== Proteome of mock-transfected human KM12SM colorectal cancer cells [1-445 of 6682] ==

KM12SM is a highly metastatic variant of the KM12C colorectal cancer line, selected for its ability to form liver metastases in mice. These cells carried a stable mock transfection and were serum-starved for 48 hours before whole-cell lysis. They act as the control for TMOD2-overexpressing cells.

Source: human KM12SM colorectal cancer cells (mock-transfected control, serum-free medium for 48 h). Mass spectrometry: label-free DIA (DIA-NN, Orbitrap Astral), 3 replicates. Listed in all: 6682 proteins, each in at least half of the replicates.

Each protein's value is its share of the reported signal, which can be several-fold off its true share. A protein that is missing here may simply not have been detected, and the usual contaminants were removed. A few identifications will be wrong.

ACTG1: 2.7%; AGR2: 1.1%; PKM: 0.94%; H1-4: 0.92%; HSP90AA1: 0.91%; KRT8: 0.79%; HSP90AB1: 0.76%; EEF1A1: 0.67%; KRT18: 0.66%; HSPD1: 0.61%; GAPDH: 0.61%; ENO1: 0.59%; H1-5: 0.59%; PRDX1: 0.55%; H4C1: 0.54%; PPIA: 0.54%.
HSP90B1: 0.52%; H2AZ1/H2AZ2: 0.51%; SFN: 0.5%; YWHAZ: 0.49%; ALDOA: 0.47%; TPI1: 0.43%; PDIA3: 0.42%; S100P: 0.41%; PFN1: 0.41%; EZR: 0.39%; TUBA1C: 0.39%; NPM1: 0.38%; HSPA8: 0.35%; HNRNPA1: 0.34%; LDHB: 0.33%; PGK1: 0.33%.
YWHAE: 0.32%; RPL6: 0.32%; SLC25A5: 0.31%; MDH2: 0.31%; LMNA: 0.31%; DDX39A: 0.31%; RPS25: 0.3%; EEF2: 0.3%; RPS6: 0.3%; RPS8: 0.3%; RAN: 0.3%; PRDX4: 0.29%; TUBB4B: 0.29%; PYGB: 0.29%; ATP5F1A: 0.28%; NME1: 0.28%.
HNRNPA2B1: 0.28%; SLC25A3: 0.27%; HSPA9: 0.26%; HSPA5: 0.26%; RPL12: 0.25%; CFL1: 0.25%; H2BC12/H2BC12L/H2BC5/…: 0.25%; IDH2: 0.25%; NCL: 0.25%; EEF1G: 0.24%; RPS18: 0.24%; RPL30: 0.24%; MDH1: 0.23%; TKT: 0.22%; RPL27A: 0.22%; RPS9: 0.22%.
S100A11: 0.22%; RPL10A: 0.21%; RPL26: 0.2%; RPL7A: 0.2%; NQO1: 0.2%; ANXA5: 0.2%; RAB33B: 0.2%; TUBB: 0.2%; TUFM: 0.2%; VDAC2: 0.19%; PHB1: 0.19%; HNRNPU: 0.19%; ATP1A1: 0.19%; RPL34: 0.19%; EIF4A1: 0.19%; KRT19: 0.19%.
RPL10: 0.19%; LDHA: 0.19%; RPS20: 0.19%; RPS4X: 0.18%; PRDX6: 0.18%; TRAP1: 0.18%; RPS3: 0.18%; PPA2: 0.18%; PPA1: 0.18%; ANP32A: 0.18%; TPM4: 0.17%; RAB1A: 0.17%; ARF1: 0.17%; RPL23: 0.17%; PHB2: 0.17%; PPIB: 0.17%.
RPS19: 0.17%; TUBA4A: 0.17%; ATP5F1B: 0.16%; CALR: 0.16%; RPL9: 0.16%; PA2G4: 0.16%; RPL15: 0.16%; ANXA1: 0.15%; ACTN4: 0.15%; HMGB2: 0.15%; RPS3A: 0.15%; PEBP1: 0.15%; ARF4: 0.15%; RPL4: 0.15%; STMN1: 0.15%; P4HB: 0.15%.
RPL7: 0.15%; RPL13: 0.14%; RPS27A: 0.14%; ANP32B: 0.14%; RPS2: 0.14%; YWHAB: 0.14%; STIP1: 0.14%; ANXA2: 0.13%; PRDX2: 0.13%; PGAM1: 0.13%; FABP5: 0.13%; RACK1: 0.13%; RPL27: 0.13%; GPI: 0.13%; XRCC6: 0.13%; NUDC: 0.13%.
RPS16: 0.13%; PABPC1: 0.13%; APMAP: 0.12%; HNRNPR: 0.12%; RHOA: 0.12%; HNRNPM: 0.12%; PSMA1: 0.12%; YWHAG: 0.12%; RPL22: 0.12%; CLTC: 0.12%; CANX: 0.12%; XPNPEP3: 0.12%; CYCS: 0.12%; TRIM28: 0.12%; AHCY: 0.12%; ETFA: 0.12%.
RPL36: 0.12%; RPS11: 0.12%; RPSA: 0.11%; PSMA7: 0.11%; RPL28: 0.11%; HNRNPA3: 0.11%; COX4I1: 0.11%; RPL18: 0.11%; CLIC1: 0.11%; FLNB: 0.11%; PHGDH: 0.11%; RPL24: 0.11%; DPYSL2: 0.11%; RPL11: 0.11%; CCT8: 0.11%; ARHGDIA: 0.11%.
ALDH1A1: 0.11%; RPL23A: 0.11%; SET: 0.11%; RPS13: 0.11%; SHMT2: 0.11%; BCAP31: 0.11%; PSME1: 0.11%; CCT4: 0.11%; RPL3: 0.11%; RPS17: 0.11%; HNRNPF: 0.11%; HSPA1A/HSPA1B: 0.11%; HNRNPC: 0.1%; GOT2: 0.1%; DDX3X: 0.1%; RPS27: 0.1%.
GDI2: 0.1%; RPLP0: 0.1%; PCBP1: 0.1%; VDAC1: 0.1%; MGST1: 0.1%; RAB7A: 0.1%; AHSA1: 0.1%; PAICS: 0.097%; CCT6A: 0.095%; RPL17: 0.095%; NONO: 0.095%; MYH9: 0.094%; DDX39B: 0.094%; LAMP1: 0.094%; TCP1: 0.094%; DECR1: 0.094%.
BSG: 0.094%; CS: 0.094%; EPCAM: 0.093%; CTSD: 0.092%; GLOD4: 0.092%; SERPINB5: 0.092%; HNRNPK: 0.091%; RAB5C: 0.091%; TALDO1: 0.09%; SLC3A2: 0.09%; HMGB1: 0.09%; SRSF1: 0.089%; CDC37: 0.089%; HDGF: 0.088%; SFPQ: 0.088%; IDH1: 0.088%.
RPN1: 0.088%; GNB2: 0.087%; RPS10: 0.086%; ATP1B1: 0.086%; ST13: 0.085%; SRSF3: 0.084%; PSMA4: 0.083%; RPL13A: 0.083%; RBBP7: 0.083%; PARK7: 0.083%; UBA1: 0.083%; RPL14: 0.082%; PPP2R1A: 0.082%; FBL: 0.081%; FLNA: 0.081%; DDX17: 0.081%.
PRKCSH: 0.08%; CCT3: 0.08%; EIF4G1: 0.08%; COX6C: 0.079%; AARS1: 0.078%; MYH14: 0.078%; RPS5: 0.078%; PTGES3: 0.077%; RPL21: 0.077%; SNRPD2: 0.077%; PTBP1: 0.077%; PNP: 0.077%; APRT: 0.076%; RAP1A: 0.076%; GANAB: 0.076%; APEX1: 0.076%.
CCT5: 0.076%; FAM162A: 0.075%; RPS15A: 0.075%; ALDH2: 0.074%; RPL8: 0.074%; EIF2S1: 0.074%; FH: 0.074%; LMNB1: 0.074%; SSB: 0.074%; FKBP3: 0.074%; CYC1: 0.073%; FKBP4: 0.073%; CAPZA1: 0.073%; DDOST: 0.073%; PDIA4: 0.073%; VCP: 0.073%.
RPL35: 0.073%; FASN: 0.073%; ATP5PO: 0.072%; RPL5: 0.072%; TAF15: 0.072%; PRDX3: 0.071%; TMPO: 0.071%; RANBP1: 0.071%; CAP1: 0.071%; C1QBP: 0.07%; PCBP2: 0.07%; ACLY: 0.07%; RNH1: 0.07%; HSPA4: 0.07%; SBDS: 0.07%; ACSL4: 0.069%.
TPM3: 0.069%; SRP9: 0.069%; CASK: 0.069%; ATP5PB: 0.069%; YBX1: 0.069%; ETFB: 0.068%; KPNB1: 0.068%; ATP2A2: 0.068%; ATIC: 0.068%; WDR1: 0.068%; XRCC5: 0.068%; ECH1: 0.067%; PDIA6: 0.067%; EIF4B: 0.067%; GSTO1: 0.066%; GOT1: 0.066%.
SUCLG1: 0.065%; RUVBL1: 0.065%; DHX9: 0.064%; PRDX5: 0.064%; TOMM40: 0.064%; SND1: 0.064%; SRSF2: 0.064%; SIPA1: 0.064%; SOD2: 0.063%; AK2: 0.063%; LTA4H: 0.063%; VDAC3: 0.063%; CCT7: 0.063%; GARS1: 0.062%; UBE2I: 0.062%; PCNA: 0.062%.
U2AF1: 0.062%; PSME2: 0.062%; ATP5F1C: 0.062%; SERPINB1: 0.061%; HNRNPH1: 0.061%; DDX5: 0.061%; HADH: 0.061%; RPL38: 0.061%; SORD: 0.061%; EIF6: 0.061%; ILF3: 0.061%; G3BP1: 0.06%; CAPZB: 0.06%; TMED10: 0.06%; YWHAQ: 0.06%; RAB11B: 0.06%.
CCT2: 0.06%; TAGLN2: 0.06%; TMED9: 0.06%; LGALS3BP: 0.059%; RPN2: 0.059%; SYNCRIP: 0.059%; BLMH: 0.058%; HSPE1: 0.058%; ACTN1: 0.058%; EIF2S3: 0.058%; TFRC: 0.058%; RPS12: 0.058%; ERP29: 0.058%; TXNRD1: 0.058%; CSE1L: 0.057%; ACAT1: 0.057%.
MT-CO2: 0.057%; ARPC4: 0.057%; CMPK1: 0.057%; TSPAN3: 0.056%; IMPDH2: 0.056%; LRRC59: 0.056%; LGALS4: 0.056%; DIABLO: 0.055%; SFXN1: 0.055%; PRKDC: 0.055%; KHDRBS1: 0.055%; ANXA3: 0.055%; KRT7: 0.055%; PSMB3: 0.054%; COPA: 0.054%; ACTR2: 0.054%.
SSBP1: 0.054%; MTHFD1: 0.054%; KARS1: 0.054%; LASP1: 0.054%; TXN: 0.053%; RPS14: 0.053%; RARS1: 0.053%; HADHA: 0.053%; DLST: 0.053%; TPM1: 0.052%; PDCD6IP: 0.052%; ATP5MF: 0.052%; ACO2: 0.052%; FXR2: 0.052%; SPTBN1: 0.052%; ERO1A: 0.051%.
GNAI2: 0.051%; UQCRC2: 0.051%; CD9: 0.051%; ARCN1: 0.051%; CTSB: 0.051%; VCL: 0.051%; HNRNPD: 0.051%; EIF3J: 0.051%; PGD: 0.05%; SAR1A: 0.05%; UQCRC1: 0.05%; IQGAP1: 0.05%; PSMB2: 0.05%; SURF4: 0.05%; NOLC1: 0.05%; CKMT1A: 0.05%.
U2AF2: 0.05%; PSAT1: 0.05%; EEF1B2: 0.05%; GLUD1: 0.05%; PFKP: 0.05%; GALE: 0.049%; CPNE1: 0.049%; SNRPD3: 0.049%; SLC7A5: 0.049%; AKR1A1: 0.049%; ETHE1: 0.048%; SNRNP70: 0.048%; UGDH: 0.048%; GMPS: 0.048%; LRPPRC: 0.048%; DNAH8: 0.047%.
RSL1D1: 0.047%; CDK1: 0.047%; SCP2: 0.047%; S100A10: 0.047%; DNAJC2: 0.047%; RPS28: 0.047%; SCRIB: 0.047%; HYOU1: 0.047%; GPRC5A: 0.047%; OGDH: 0.047%; MATR3: 0.046%; SRSF7: 0.046%; UBE2N: 0.046%; RAB2A: 0.046%; PSMB7: 0.046%; FUBP1: 0.046%.
EDF1: 0.046%; PSMA3: 0.046%; PSMD5: 0.046%; PSMD13: 0.046%; CTH: 0.046%; TCEA1: 0.046%; PSPH: 0.046%; CAPRIN1: 0.045%; LMAN2: 0.045%; FARSB: 0.045%; BUB3: 0.045%; GSR: 0.045%; SLC25A24: 0.045%; EIF5: 0.045%; ECI1: 0.045%; RUVBL2: 0.045%.
SERBP1: 0.045%; PLS1: 0.044%; LYN: 0.044%; PTBP2: 0.044%; FAU: 0.044%; CHMP4B: 0.044%; RAB6A: 0.044%; PGAM5: 0.044%; FKBP2: 0.044%; MAPRE1: 0.044%; DHX15: 0.044%; EIF4A3: 0.043%; OLA1: 0.043%.

AGR2, an ER protein disulfide isomerase-like protein of mucus-secreting intestinal cells, ranks second after cytoplasmic actin. S100P and the keratins 8 and 18 are also high, consistent with an epithelial tumour origin.